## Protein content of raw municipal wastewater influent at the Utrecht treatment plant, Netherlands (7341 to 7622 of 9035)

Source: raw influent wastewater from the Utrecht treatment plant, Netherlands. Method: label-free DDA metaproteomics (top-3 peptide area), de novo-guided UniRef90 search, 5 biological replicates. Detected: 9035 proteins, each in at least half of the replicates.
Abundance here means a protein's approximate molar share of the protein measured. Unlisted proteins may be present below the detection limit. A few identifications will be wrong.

gene or accession,name,organism,share (ppm),found in
Arnit_2779,Carbamoyl-phosphate synthase L chain ATP-binding protein,Arcobacter nitrofigilis,3.8,5/5
UniRef90_UPI0016657B9E,TonB-dependent receptor plug domain-containing protein,,3.8,4/5
atpA,ATP synthase subunit alpha,Marnyiella aurantia,3.8,5/5
IGKV1OR2-108,Immunoglobulin kappa variable 1/OR2-108 (non-functional),Homo sapiens,3.8,3/5
prpB,2-methylisocitrate lyase,Aliarcobacter cryaerophilus,3.8,5/5
UniRef100_UPI001B62978F,methylisocitrate lyase,,3.8,5/5
SAMN02745691_00119,3-hydroxybutyryl-CoA dehydrogenase,Parasporobacterium paucivorans,3.8,4/5
A0A1Y4RJJ2,Ketol-acid reductoisomerase (NADP(+)),,3.8,5/5
A0A7X8ES23,Ketol-acid reductoisomerase (NADP(+)),,3.8,5/5
rplE,Large ribosomal subunit protein uL5,Flavobacterium psychrophilum,3.7,5/5
LOC107322040,Myosin heavy chain skeletal muscle adult,Coturnix japonica,3.7,5/5
eno,Enolase,Aureitalea marina,3.7,5/5
A0A366MI42,OmpA-like domain-containing protein,,3.7,5/5
A0A970EF72,GGGtGRT protein,,3.7,5/5
A0A3C1H5T8,Large ribosomal subunit protein bL12,,3.7,5/5
A0A4P8J4D0,IgL_IGLV3-21,Homo sapiens,3.7,5/5
A0A1C6C4G2,Phosphoenolpyruvate carboxykinase (ATP),,3.7,5/5
pduA_1,Propanediol utilization protein PduA,[Ruminococcus] torques,3.7,5/5
UniRef90_UPI0025945692,TonB-dependent receptor,,3.7,5/5
FBLN5,Fibulin-5,Homo sapiens,3.7,5/5
UniRef90_UPI002237A451,succinate dehydrogenase flavoprotein subunit,,3.7,4/5
I4ZW02,50S ribosomal protein L2,,3.7,5/5
UniRef90_UPI000C326AC9,phosphate ABC transporter substrate-binding protein PstS,,3.7,5/5
UniRef90_UPI00280F3A3A,putative porin,,3.7,5/5
F964_04519,Porin domain-containing protein,Acinetobacter guillouiae,3.7,5/5
EXU28_12065,Putative porin,Acinetobacter wuhouensis,3.7,5/5
F960_04169,Porin domain-containing protein,Acinetobacter gerneri,3.7,5/5
F945_00203,Porin,Acinetobacter rudis,3.7,5/5
rplU,Large ribosomal subunit protein bL21,Thiopseudomonas denitrificans,3.7,4/5
rpsH,Small ribosomal subunit protein uS8,Granulicatella elegans,3.7,5/5
tpiA,Triosephosphate isomerase,Candidatus Enterocloster excrementipullorum,3.7,5/5
EHV23_02195,Electron transfer flavoprotein subunit beta,Lautropia dentalis,3.7,5/5
ackA1,Acetate kinase,Arcobacter acticola,3.7,4/5
HMPREF1171_02414,Ferritin/DPS protein domain-containing protein,Aeromonas dhakensis,3.7,5/5
BHF72_0155,Transketolase C-terminal domain protein,Cloacibacterium normanense,3.7,4/5
A0A8E0R102,Pyruvate:ferredoxin (Flavodoxin) oxidoreductase,,3.7,4/5
gap-2,Glyceraldehyde-3-phosphate dehydrogenase,Halolactibacillus alkaliphilus,3.7,4/5
A0A416DP29,Flagellin,,3.7,5/5
acnB,Aconitate hydratase B,Aeromonas hydrophila,3.7,5/5
UniRef90_UPI002B4AA6BC,YadA-like family protein,,3.7,5/5
pgk,Phosphoglycerate kinase,Carnobacterium maltaromaticum,3.7,5/5
G2HYU1,Elongation factor G,,3.7,5/5
A0A0D6TN66,ATP synthase subunit alpha,,3.7,5/5
A0A1Y4JHH9,Carbohydrate ABC transporter substrate-binding protein,,3.7,5/5
atpD,ATP synthase subunit beta,Permianibacter aggregans,3.7,4/5
groL,Chaperonin GroEL,Vibrio viridaestus,3.7,5/5
A0A410UNT8,Alkyl hydroperoxide reductase C,,3.6,4/5
A0A9W5N116,Major outer membrane protein P.IA,,3.6,5/5
A0A1C5LJP1,Cyclodextrin-binding protein,,3.6,5/5
HXN33_05165,Class II fructose-bisphosphate aldolase,Prevotella histicola,3.6,5/5
BAOM_2790,acetyl-CoA C-acetyltransferase,Peribacillus asahii,3.6,5/5
UniRef90_UPI0025C11A83,oleate hydratase,,3.6,5/5
UniRef90_UPI000A2701E3,class II fructose-1 6-bisphosphate aldolase,,3.6,5/5
A0A2E8D9U2,Large ribosomal subunit protein uL2,,3.6,5/5
rpoB,DNA-directed RNA polymerase subunit beta,Hydrogenophaga crassostreae,3.6,5/5
UniRef90_UPI0026491327,polyribonucleotide nucleotidyltransferase,,3.6,5/5
gap,Glyceraldehyde-3-phosphate dehydrogenase,Candidatus Pristimantibacillus lignocellulolyticus,3.6,4/5
UniRef100_UPI0021B2EC91,major outer membrane protein,,3.6,4/5
UniRef90_UPI0021B2EC91,major outer membrane protein,,3.6,4/5
UniRef90_UPI002611C9BE,acyl-CoA dehydrogenase C-terminal domain-containing protein,,3.6,4/5
A0A239RGK1,DNA-directed RNA polymerase subunit beta',,3.6,3/5
A0A416HTX0,Flagellin,,3.6,5/5
BHF72_2595,C-terminal domain of 1-Cys peroxiredoxin family protein,Cloacibacterium normanense,3.6,5/5
A0A1H7IWV6,3-hydroxybutyryl-CoA dehydrogenase,,3.6,5/5
RCL2_001681700,Actin cytoplasmic 1,Rhizophagus clarus,3.6,5/5
UniRef90_UPI0026E97A90,hypothetical protein,,3.6,5/5
UniRef90_UPI0026138098,hypothetical protein,,3.6,5/5
UniRef90_UPI0025E2F109,hypothetical protein,,3.6,5/5
pgi,Glucose-6-phosphate isomerase,Streptococcus suis,3.6,4/5
hemL,Glutamate-1-semialdehyde 2 1-aminomutase,Acinetobacter puyangensis,3.6,5/5
UniRef90_UPI0028DFE41F,formate--tetrahydrofolate ligase,,3.6,5/5
rpsG,Small ribosomal subunit protein uS7,Malaciobacter pacificus,3.6,5/5
A0A5C7ZH29,OmpW family protein,,3.6,5/5
R6FHL5,Chaperone protein DnaK,,3.6,5/5
B0180_09495,OmpA-like domain-containing protein,Moraxella canis,3.6,5/5
UniRef90_UPI001D0DF60D,hypothetical protein,,3.6,5/5
SAMN05444001_101141,Pyruvate-ferredoxin/flavodoxin oxidoreductase,Parabacteroides chinchillae,3.5,5/5
UniRef100_UPI000E1F8C2C,porin,,3.5,4/5
EV700_0855,O-acetylhomoserine sulfhydrylase,Fluviicoccus keumensis,3.5,4/5
A0A522SHH7,Polyribonucleotide nucleotidyltransferase,,3.5,5/5
mcmA1,methylmalonyl-CoA mutase,Sphingobium indicum,3.5,5/5
hpf,Ribosome hibernation promoting factor,Trichococcus palustris,3.5,5/5
eno,Enolase,Shigella sonnei,3.5,5/5
UniRef90_UPI0010C934BA,Keratin 1,,3.5,4/5
A0A1H7WVC1,Flagellin,,3.5,5/5
AF76_07730,Aldehyde dehydrogenase,Aliarcobacter butzleri,3.5,5/5
UniRef100_UPI00263CCC16,aldehyde dehydrogenase family protein,,3.5,5/5
R6C8D5,Rubrerythrin,,3.5,5/5
A0A2D6ZR83,Elongation factor Tu,,3.5,3/5
A0A944WDR7,Pyruvate phosphate dikinase,,3.5,5/5
UniRef90_UPI002A358DEF,Rne/Rng family ribonuclease,,3.5,5/5
mdh,Malate dehydrogenase,Agitococcus lubricus,3.5,3/5
A0A7W5GVZ8,Type IV pilus assembly protein PilA,,3.5,5/5
UniRef90_UPI00237D4023,ATP-dependent zinc metalloprotease FtsH,,3.5,5/5
ftsH,ATP-dependent zinc metalloprotease FtsH,Jeotgalibaca porci,3.5,5/5
ftsH,ATP-dependent zinc metalloprotease FtsH,Trichococcus palustris,3.5,5/5
A0A1U7EER5,ATP-dependent zinc metalloprotease FtsH,,3.5,5/5
UniRef90_UPI0024828B1A,TonB-dependent receptor,,3.5,3/5
sucD,Succinate--CoA ligase,Acinetobacter bohemicus,3.5,5/5
O24376,linoleate 9S-lipoxygenase,Solanum tuberosum,3.5,5/5
A0A928GF93,Chaperonin GroEL,,3.5,5/5
A0A7X8HW95,Elongation factor G,,3.5,5/5
A0A832F9Y4,Phosphoenolpyruvate carboxykinase (ATP),,3.5,5/5
Ahy_A04g018520,Heat shock cognate 70 kDa protein,Arachis hypogaea,3.5,4/5
thiC,Phosphomethylpyrimidine synthase,Aliarcobacter thereius,3.5,3/5
UniRef100_UPI0021B6990F,flagellin,,3.5,5/5
UniRef90_UPI0021B6990F,flagellin,,3.5,5/5
A0A927VI54,Glucose-6-phosphate isomerase,,3.5,4/5
F994_01726,DcaP-like protein,Acinetobacter bohemicus,3.5,4/5
tpiA,Triosephosphate isomerase,Tolumonas osonensis,3.5,5/5
CP963_05285,FMN reductase,Arcobacter cloacae,3.5,5/5
FDK22_08905,NAD(P)H-dependent oxidoreductase,Arcobacter arenosus,3.5,5/5
eno,Enolase,Amygdalobacter nucleatus,3.5,4/5
SAMN05216375_11632,Bacterial extracellular solute-binding protein,Trichococcus ilyis,3.5,5/5
UniRef90_UPI000D1518E5,cell surface protein,,3.5,4/5
UniRef90_UPI000D200DF3,cell surface protein,,3.5,4/5
groES,Co-chaperonin GroES,Rhodoferax koreensis,3.5,3/5
cooS,Carbon monoxide dehydrogenase,Candidatus Pullilachnospira stercoravium,3.5,4/5
A0A2G6R6C6,Chaperone protein DnaK,,3.5,5/5
CRV04_01405,Large ribosomal subunit protein uL3,Candidatus Marinarcus aquaticus,3.5,3/5
lytB_3,Cell wall binding repeat-containing protein,Enterocloster clostridioformis,3.4,5/5
GOQ09_05480,Porin,Variovorax paradoxus,3.4,5/5
adh,Aldehyde-alcohol dehydrogenase,Streptococcus urinalis,3.4,5/5
ASPZODRAFT_128378,Elongation factor Tu,Penicilliopsis zonata,3.4,5/5
SUBVAR_04976,Glucose/galactose-binding lipoprotein family protein,Subdoligranulum variabile,3.4,5/5
UniRef90_UPI002FC7A867,50S ribosomal protein L9,,3.4,4/5
TPAS_2705,DUF4097 domain-containing protein,Trichococcus pasteurii,3.4,5/5
ALB,Albumin,Coturnix japonica,3.4,5/5
A0A1C5WRV7,Acetyl-CoA acetyltransferase,,3.4,5/5
UniRef100_UPI002B4A464D,type 3 fimbria major subunit MrkA,,3.4,5/5
Gsp-1,Grain softness protein,Hordeum bogdanii,3.4,5/5
SAMN05444373_10604,Aldehyde-alcohol dehydrogenase,Thermoclostridium caenicola,3.4,4/5
A0A410UQI5,Succinate--CoA ligase,,3.4,5/5
A0A3D2HQX4,Elongation factor Ts,,3.4,4/5
UniRef100_UPI0009CD840F,50S ribosomal protein L18,,3.4,5/5
M1KPH5,Kunitz-type protease inhibitor C,Solanum tuberosum,3.4,3/5
A0AAE4NHZ2,Dps family protein,,3.4,5/5
UniRef90_UPI0024BB9893,ferritin-like domain-containing protein,,3.4,5/5
A0A7R7ECY5,Ferritin/DPS protein domain-containing protein,Raoultella ornithinolytica,3.4,5/5
eno,Enolase,Bacteroides thetaiotaomicron,3.4,5/5
MU9_3091,D-galactose/methyl-galactoside binding periplasmic protein MglB,Morganella morganii,3.4,5/5
A0A7S5C1Q0,IGH c2322_heavy_IGHV4-39_IGHD3-22_IGHJ5,Homo sapiens,3.4,5/5
UniRef100_UPI00258F07DE,glutamine-hydrolyzing GMP synthase,,3.4,4/5
UniRef100_UPI002A7539C9,glutamine-hydrolyzing GMP synthase,,3.4,4/5
G2HV72,GMP synthase [glutamine-hydrolyzing],,3.4,4/5
fusA,Elongation factor G,Zoogloea oleivorans,3.4,5/5
HMPREF1064_04165,SusC/RagA family TonB-linked outer membrane protein,Phocaeicola dorei,3.4,5/5
lacB,Galactose-6-phosphate isomerase subunit LacB,Streptococcus suis,3.4,5/5
lacB2,Galactose-6-phosphate isomerase subunit LacB 2,Streptococcus pyogenes,3.4,5/5
lacB1,Galactose-6-phosphate isomerase subunit LacB,Streptococcus himalayensis,3.4,5/5
ERS852478_02697,Maltose-binding periplasmic proteins/domains,Blautia wexlerae,3.4,5/5
ilvC,Ketol-acid reductoisomerase (NADP(+)),Agitococcus lubricus,3.4,3/5
HF992_07445,Gluconate 5-dehydrogenase,Streptococcus ovuberis,3.4,5/5
GWI30_22505,DNA starvation/stationary phase protection protein,Aeromonas media,3.4,5/5
hupB,DNA-binding protein HU,Streptococcus suis,3.4,5/5
DW001_13870,Flagellin,Agathobacter rectalis,3.4,5/5
PKT9,Glutelin,Elaeis guineensis,3.4,5/5
A0A1H2RVK7,Carbohydrate ABC transporter substrate-binding protein CUT1 family,,3.3,5/5
R5FRT5,Purine biosynthesis protein PURH,,3.3,4/5
UniRef90_UPI000836273D,50S ribosomal protein L1,,3.3,5/5
OsJ_06084,Cupin type-1 domain-containing protein,Oryza sativa,3.3,5/5
A0A354M7N6,Small ribosomal subunit protein uS2,,3.3,5/5
pta,Phosphate acetyltransferase,Phocaeicola vulgatus,3.3,4/5
UniRef90_UPI001CE14F47,YadA-like family protein,,3.3,4/5
AAX29_01844,Carboxynorspermidine synthase,Aliarcobacter thereius,3.3,5/5
tig,Trigger factor,Paracidovorax anthurii,3.3,5/5
UniRef90_UPI0004258EE1,translational GTPase TypA,,3.3,3/5
A0A4Q5U3N2,Large ribosomal subunit protein uL11,,3.3,5/5
A0A453PZ03,Aspartic proteinase oryzasin-1,Aegilops tauschii,3.3,5/5
LOC123146008,Peptidase A1 domain-containing protein,Triticum aestivum,3.3,5/5
M8CK39,Aspartic proteinase oryzasin-1,Aegilops tauschii,3.3,5/5
TRITD_6Av1G214650,Aspartic proteinase,Triticum turgidum,3.3,5/5
SAMN02745977_01475,Cytochrome c oxidase cbb3-type subunit II,Brachymonas denitrificans,3.3,5/5
A0A2U1C883,Nitrate reductase alpha subunit,,3.3,4/5
UniRef90_UPI000BD5E942,nitrite reductase,,3.3,5/5
atpD,ATP synthase subunit beta,Subdoligranulum variabile,3.3,4/5
UniRef90_UPI00191A8FB2,hypothetical protein,,3.3,4/5
rplM,Large ribosomal subunit protein uL13,Azotobacter vinelandii,3.3,5/5
UniRef90_UPI0012BCFE2D,ketol-acid reductoisomerase,,3.3,5/5
UniRef90_UPI00145FABF0,acyl-CoA dehydrogenase C-terminal domain-containing protein,,3.3,5/5
B7P073,Pis v 2.0101 allergen11S globulin precusor,Pistacia vera,3.3,5/5
A0A1Z8L6W3,Methylmalonyl-CoA carboxyltransferase,,3.3,5/5
SAMN04489707_100718,Electron transfer flavoprotein subunit beta,Paenacidovorax caeni,3.3,3/5
tuf,Elongation factor Tu,Ruthenibacterium lactatiformans,3.3,5/5
A0A916MRS9,Alkyl hydroperoxide reductase C,,3.3,5/5
UniRef90_UPI0021D69F0E,DH475 Fab light chain,,3.3,5/5
ANXA5,Annexin A5,Homo sapiens,3.3,5/5
UniRef90_UPI0004540D81,Maltose-binding periplasmic/Palate lung and nasal epithelium clone fusion protein,,3.3,5/5
UniRef90_UPI002637CCA9,translation elongation factor Ts,,3.3,4/5
UniRef90_UPI0024A69F89,flagellin,,3.3,5/5
A0A4S3FL78,Large ribosomal subunit protein uL1,,3.3,5/5
aceA,Isocitrate lyase,Ephemeroptericola cinctiostellae,3.3,5/5
A0A3R6KUF0,Flagellin,,3.3,5/5
UniRef90_UPI002628073F,chaperonin GroEL,,3.3,5/5
UniRef90_UPI0004E23E6E,ABC transporter ATP-binding protein,,3.3,5/5
UniRef90_UPI001F1595DA,sn-glycerol-3-phosphate ABC transporter ATP-binding protein UgpC,,3.3,5/5
tuf,Elongation factor Tu,Acidithrix ferrooxidans,3.3,5/5
typA,Large ribosomal subunit assembly factor BipA,Cloacibacterium normanense,3.3,5/5
A0A944GJB7,NIF system FeS cluster assembly NifU N-terminal domain-containing protein,,3.2,5/5
uxaC,Uronate isomerase,Hallella bergensis,3.2,5/5
A0A4Y6KWM3,DNA-directed RNA polymerase subunit alpha,,3.2,5/5
A0A1I2TUR2,Elongation factor G,,3.2,3/5
A0A1Y3TWZ1,Gluconate 5-dehydrogenase,,3.2,5/5
A0A970IIW0,Pyruvate:ferredoxin oxidoreductase,,3.2,4/5
ERS852510_04110,Surface protein,Bacteroides uniformis,3.2,5/5
E5982_01895,Glutamate dehydrogenase,Parvibacter caecicola,3.2,5/5
UniRef90_UPI0027E34ED8,RagB/SusD family nutrient uptake outer membrane protein,,3.2,5/5
UniRef90_UPI000F07EE1B,malate synthase G,,3.2,5/5
gap,Glyceraldehyde-3-phosphate dehydrogenase,Lacinutrix neustonica,3.2,5/5
glyS,Glycine--tRNA ligase beta subunit,Acinetobacter gandensis,3.2,5/5
UniRef90_UPI002FC6368A,glycine--tRNA ligase subunit beta,,3.2,5/5
UniRef90_UPI00210B17AD,ABC transporter substrate-binding protein,,3.2,4/5
F7D20_02470,Tetracycline resistance protein TetQ,Segatella copri,3.2,5/5
UniRef90_UPI00143ACC4B,pyruvate:ferredoxin (flavodoxin) oxidoreductase,,3.2,5/5
ahpC,Alkyl hydroperoxide reductase C,Acinetobacter wuhouensis,3.2,5/5
UniRef90_UPI0023608C9A,glutamate--tRNA ligase,,3.2,5/5
UniRef90_UPI00257E7ED7,glutamate--tRNA ligase family protein,,3.2,5/5
UniRef100_UPI002B48ECD8,phosphoenolpyruvate carboxykinase (ATP),,3.2,4/5
A0A7X8J1X9,1 4-alpha-glucan branching enzyme,,3.2,5/5
infB,Translation initiation factor IF-2,Halarcobacter ebronensis,3.2,4/5
A0A415XRS7,Probable transaldolase,,3.2,5/5
UniRef90_UPI0021B4F5A4,major outer membrane protein,,3.2,5/5
UniRef90_UPI00037C40F8,50S ribosomal protein L7/L12,,3.2,4/5
T459_00362,Bifunctional inhibitor/plant lipid transfer protein/seed storage helical domain-containing protein,Capsicum annuum,3.2,5/5
CRV04_11150,Aldehyde dehydrogenase,Candidatus Marinarcus aquaticus,3.2,5/5
rplE,Large ribosomal subunit protein uL5,Myroides marinus,3.2,5/5
UniRef100_UPI001C379046,TonB-dependent receptor,,3.2,5/5
atpD,ATP synthase subunit beta,Pseudoscardovia suis,3.2,4/5
rplE,Large ribosomal subunit protein uL5,Azomonas macrocytogenes,3.2,5/5
fucO,Lactaldehyde reductase,Bifidobacterium angulatum,3.2,4/5
A0A8J7MMC9,Glutamate dehydrogenase,,3.2,5/5
SAMN04488559_10583,Pyruvate dehydrogenase E1 component subunit beta,Isobaculum melis,3.2,5/5
rpmC,Large ribosomal subunit protein uL29,Faecalibacterium prausnitzii,3.2,5/5
UniRef90_UPI0025F8BA6D,phosphopyruvate hydratase,,3.1,5/5
rpsM,Small ribosomal subunit protein uS13,Aliarcobacter cryaerophilus,3.1,5/5
A0A1C5Q0C3,Ketol-acid reductoisomerase (NADP(+)),,3.1,5/5
UniRef90_UPI0028B0985D,SusC/RagA family TonB-linked outer membrane protein,,3.1,5/5
SAMN05444584_0713,Aconitate hydratase B,Acinetobacter apis,3.1,5/5
UniRef90_UPI00105635C3,hypothetical protein,,3.1,5/5
A0A964NGQ8,Acetyl-coenzyme A synthetase,,3.1,5/5
C7C56_000695,Isocitrate dehydrogenase,Massilia glaciei,3.1,5/5
A0A941V868,RNA-binding protein Hfq,,3.1,5/5
clpB,Chaperone protein ClpB,Vandammella animalimorsus,3.1,4/5
A0A9D9LHH1,Phosphoserine aminotransferase,,3.1,5/5
AV274_3808,Cysteine proteinase,Blastocystis sp. subtype 1,3.1,5/5
tuf,Elongation factor Tu,Caldalkalibacillus thermarum,3.1,5/5
UniRef90_UPI0028D383CF,type I glyceraldehyde-3-phosphate dehydrogenase,,3.1,5/5
A0A9D9ZKH9,Large ribosomal subunit protein uL3,,3.1,5/5
DW264_16890,Flagellin,Roseburia intestinalis,3.1,5/5
A0A971V5E2,NIF system FeS cluster assembly NifU N-terminal domain-containing protein,,3.1,4/5
groES,Co-chaperonin GroES,Psychrobacter arcticus,3.1,4/5
A0A494T6L4,Ubiquinol cytochrome c oxidoreductase PetABC membrane-bound cytochrome c subunit,,3.1,5/5
A0A7C6V0A2,Pyruvate:ferredoxin oxidoreductase,,3.1,5/5
A0A6L5X3R4,Extracellular solute-binding protein,,3.1,5/5
UniRef90_UPI001E3F2363,outer membrane beta-barrel protein,,3.1,5/5
rbsB_2,D-ribose-binding periplasmic protein,Blautia obeum,3.1,5/5
UniRef90_UPI0025D36967,substrate-binding domain-containing protein,,3.1,5/5
A0A3D1M987,Formate--tetrahydrofolate ligase,,3.1,4/5
pgi,Glucose-6-phosphate isomerase,Bacteroides graminisolvens,3.1,5/5
A0A316TBC5,Triosephosphate isomerase,,3.1,5/5
rpsG,Small ribosomal subunit protein uS7,Aeromonas veronii,3.1,5/5
rplP,Large ribosomal subunit protein uL16,Aeromonas hydrophila,3.1,5/5
A0A0E3Y9M2,Elongation factor Tu,,3.1,5/5
A0A3B9WUV5,Large ribosomal subunit protein uL4,,3.1,5/5
rplD,Large ribosomal subunit protein uL4,Candidatus Scatomonas pullistercoris,3.1,5/5
NT01CX_0538,Acetyl-CoA acetyltransferase,Clostridium novyi,3.1,5/5
UniRef90_UPI0023A91227,hypothetical protein,,3.1,5/5
UniRef100_UPI0021B5BFF3,50S ribosomal protein L4,,3.1,5/5
rplD,Large ribosomal subunit protein uL4,Arcobacter sp. AZ-2023,3.1,5/5
UniRef100_UPI0021B2597F,50S ribosomal protein L4,,3.1,5/5
UniRef100_UPI0021B3AD39,50S ribosomal protein L4,,3.1,5/5
A0A1I5V3G5,Electron transfer flavoprotein alpha subunit apoprotein,,3.1,5/5
nifJ2,Pyruvate:ferredoxin oxidoreductase,Mediterraneibacter butyricigenes,3.1,5/5
rplL,Large ribosomal subunit protein bL12,Rhodospira trueperi,3.1,5/5
rplL,Large ribosomal subunit protein bL12,Roseospira marina,3.1,5/5
A0A3D1PNR8,Fructose-1 6-bisphosphate aldolase class II,,3.1,5/5
UniRef90_UPI0021E01162,30S ribosomal protein S16,,3.1,5/5
rpsP,Small ribosomal subunit protein bS16,Albidovulum denitrificans,3.1,5/5
rpsP,Small ribosomal subunit protein bS16,Paracoccus halophilus,3.1,5/5
UniRef90_UPI000B7F08C6,OmpA family protein,,3.1,5/5
tsaA_2,Alkyl hydroperoxide reductase C,Klebsiella grimontii,3.1,5/5
UniRef90_UPI00192AFB35,phosphopyruvate hydratase,,3.1,5/5